Kcnb2, Potassium voltage-gated channel subfamily B member 2, Mus musculus [A6H8H5]

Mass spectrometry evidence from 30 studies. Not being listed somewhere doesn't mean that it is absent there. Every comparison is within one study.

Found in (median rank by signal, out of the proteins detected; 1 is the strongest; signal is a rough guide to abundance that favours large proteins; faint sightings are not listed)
* cortical GFP-negative cells	#2000 of 4700 (1 study)
* cerebral cortex	#3400 of 7000 (5 studies, 2500 to 5400)
* primary neurons	#3900 of 9200 (1 study)
* olfactory bulb	#3000 of 5200 (2 studies, 2000 to 4000)
* hippocampus	#3600 of 7000 (6 studies, 3000 to 5000)
* MIN6 cells	#4600 of 8300 (1 study)
* cortex	#4200 of 6700 (1 study)
* brain	#4600 of 7500 (6 studies, 1700 to 5700)
* retina	#4600 of 7300 (1 study)
* striatum	#5400 of 7800 (1 study)
* hippocampal neurons	#5500 of 8000 (1 study)
* cortical neurons	#6000 of 8600 (1 study)

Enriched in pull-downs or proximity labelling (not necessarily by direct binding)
* NRXN1 BioID pull-down vs luciferase BioID control, in BioID streptavidin pull-downs from cultured mouse cortical neurons: 2.7x (n=3)
* TGOLN BioID pull-down vs luciferase BioID control, in BioID streptavidin pull-downs from cultured mouse cortical neurons: 2.4x (n=3)
* Advillin-Cre TurboID vs Cre-negative control, both given biotin water, in streptavidin pull-downs from L3-L5 dorsal root ganglia of adult mice fed biotin water: quantified only in TurboID neurons (n=8)
* PSD-targeted TurboID vs no TurboID, in streptavidin pull-downs from somatosensory cortex of Tlx3-Cre mice (layer 5 IT neurons): quantified only in Tlx3 PSD (n=2)

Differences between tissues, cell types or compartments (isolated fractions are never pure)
* kidney vs brain, in Mus musculus: 3.8x lower (n=2)
* liver vs brain, in Mus musculus: 3x lower (n=2)

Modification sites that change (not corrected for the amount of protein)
* S461 phosphorylation (A6H8H5): pilocarpine-induced status epilepticus vs mock treatment, both 24 h after, diazepam given to both, in hippocampus of adult male C57BL/6N mice: 1.4x lower (n=4)
* S481 phosphorylation (A6H8H5): pilocarpine-induced status epilepticus vs mock treatment, both 24 h after, diazepam given to both, in hippocampus of adult male C57BL/6N mice: 1.4x lower (n=4)
* S481+S488 phosphorylation (A6H8H5): TrkC D240A;D242A knock-in vs wild type, in cortex of 4-6 week-old mice: 1.3x lower (n=4)
* T805 phosphorylation (A6H8H5): high KCl (56 mM, 5 min) vs low KCl (5.6 mM, 5 min), in cultured hippocampal neurons from mouse embryos (DIV21): 2x lower (n=4)